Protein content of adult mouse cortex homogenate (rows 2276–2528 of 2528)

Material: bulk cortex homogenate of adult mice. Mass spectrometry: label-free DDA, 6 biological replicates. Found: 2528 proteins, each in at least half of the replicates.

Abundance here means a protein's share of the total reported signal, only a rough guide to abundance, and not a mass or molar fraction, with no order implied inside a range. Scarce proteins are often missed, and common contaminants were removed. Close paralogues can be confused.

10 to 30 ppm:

- Abcb7
- Acap2
- Acsl3
- Akap7
- Akt1s1
- Aplp2
- Arhgap26
- Arhgap35
- Armc6
- Arpc1b
- Asap2
- Atp9a
- Bcl2l13
- Bclaf1
- C1qa
- C2cd4c
- Cald1
- Camkk1
- Cbr4
- Ccdc177
- Cep170b
- Cntn4/Cntn3
- Coa3
- Cpeb3/Cpeb2
- Cpped1
- Crbn
- Crocc
- Csnk1d/Csnk1e
- Cul4b
- Cutc
- D430041D05Rik
- Ddx19a
- Ddx42
- Dlgap4
- Dmd
- Dock3
- Edc4
- Eef1e1
- Eif4g2
- Elp2
- Elp3
- Emc1
- Emc8
- Entpd2
- Exoc1
- Exoc2
- Exoc3
- Exoc4
- Fbxo41
- Fcsk
- Fxn
- Fyn
- Gabbr2
- Gak
- Gclm
- Gde1
- Gfer
- Gga1
- Gga3
- Gmppa
- Gng10
- Gpt
- Grin2a
- Grm5
- Gtf2i
- Gucy1a1
- Hcfc1
- Hip1r
- Hnrnpul1
- Hsd17b8
- Hsdl2
- Htt
- Impdh1
- Isyna1
- Itgav
- Katnal1
- Kifap3
- Kifbp
- Luc7l2
- Lztfl1
- Mboat7
- Mlf2
- Mon2
- Mtmr1
- Mtor
- Myh14
- Ncoa5
- Nell2
- Nin
- Nploc4
- Nrbp1
- Nrbp2
- Nt5c3a
- Nt5c3b
- Nt5m
- Nudt16
- Ocrl
- Otud6b
- Padi2
- Phaf1
- Pik3r4
- Pkp4
- Plcl1
- Plxna1
- Ppm1g
- Ppp2r5a
- Ppp6r2
- Prex1
- Prpf8
- Prxl2b
- Psme3
- Ptgr3
- Ptn
- Pycr2
- Qki
- Rab12
- Rab39b
- Rab3gap1
- Rae1
- Ralgapb
- Rapgef4
- Rasgrf1
- Rasgrf2
- Rcc1
- Reps2
- Rgs8
- Rin1
- S100a16
- Scyl2
- Sec24b
- Sf3a1
- Sf3a3
- Sf3b1
- Sik3
- Sipa1l1
- Slc25a20
- Slk
- Smarce1
- Snrnp200
- Snu13
- Sqstm1
- Srp68
- Srsf10
- Stim1
- Stk38l
- Stx16
- Sult4a1
- Syne1
- Synrg
- Tamm41
- Tanc2
- Taok1
- Tbcd
- Tcerg1
- Tf
- Tgm2
- Them6
- Timm29
- Tjp1
- Tm9sf3
- Tomm40
- Trappc2l
- Trim32
- Trim46
- Trio
- Ttpal
- Txnrd2
- Unc13a
- Uros
- Usp10
- Usp11
- Usp15
- Vps11
- Vps13a
- Vps16
- Vps18
- Vps51
- Vps53
- Wdr26
- Wdr45b
- Ybx1
- Zc3h15

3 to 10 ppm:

- Abcf1
- Acaca
- Ache
- Acin1
- Adgrl3
- Afdn
- Aldh18a1
- Anln
- Apbb1
- Arih1
- Arl6
- Asl
- Atat1
- Bcas3
- Cadps2
- Cdc42bpa
- Cdkl5
- Cluh
- Cnot1
- Dennd10
- Dgkg
- Dgki
- Dip2a
- Drg1
- Dsp
- Eif3e
- Eif5b
- Exoc6b
- F8a1
- Fnbp1
- G3bp1
- Gcn1
- Inf2
- Inpp5j
- Lsm6
- Mical3
- Mri1
- Myo1d
- Naa15/Naa16
- Osbpl6
- Pnn
- Ppfia2
- Pptc7
- Prkag2
- QNG1
- Rbm25
- Rcc2
- Rims3
- Sephs2
- Setd3
- Shisa7
- Snx30
- Srrt
- Srsf5
- Thumpd1
- Tiam2
- Tln1
- Tnpo3
- Top2b
- Ufd1
- Vps13c
- Vps4a/Vps4b

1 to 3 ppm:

- 2410002F23Rik
- Acot11
- Appl2
- Arfgef2
- Drg2
- Fry
- Nipsnap3b
- Ptges2
- Ralgapa1